**Rattus norvegicus Ddx59 (Probable ATP-dependent RNA helicase DDX59)**

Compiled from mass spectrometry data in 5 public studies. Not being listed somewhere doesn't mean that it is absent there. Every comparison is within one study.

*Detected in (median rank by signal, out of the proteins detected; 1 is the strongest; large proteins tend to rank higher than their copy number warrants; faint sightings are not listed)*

* INS-1E cells [no. 2700 of 10000 (1 study)]
* heart primordium [no. 2300 of 7200 (1 study)]
* primitive heart tube [no. 2700 of 7100 (1 study)]
* cardiomyocytes [no. 2600 of 4000 (1 study)]
* spermatids [no. 2600 of 4200 (1 study)]
* Sertoli cells [no. 2700 of 4400 (1 study)]
* NR8383 cells [no. 4000 of 6000 (1 study)]

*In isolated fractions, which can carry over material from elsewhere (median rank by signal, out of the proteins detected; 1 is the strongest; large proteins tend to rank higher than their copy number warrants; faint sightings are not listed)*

* INS-1E cells, cytoplasm [no. 1600 of 6800 (1 study)]

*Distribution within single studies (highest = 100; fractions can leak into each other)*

* fractions of INS-1E cells: cytoplasm 100, whole 48, nucleus 16, membranes 9

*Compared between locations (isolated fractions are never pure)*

* cytoplasm vs total lysate [Rattus norvegicus INS-1E cells]: 1.6x higher (n=3)
* membrane fraction vs total lysate [Rattus norvegicus INS-1E cells]: 6.3x lower (n=3)
* nucleus vs total lysate [Rattus norvegicus INS-1E cells]: 3x lower (n=3)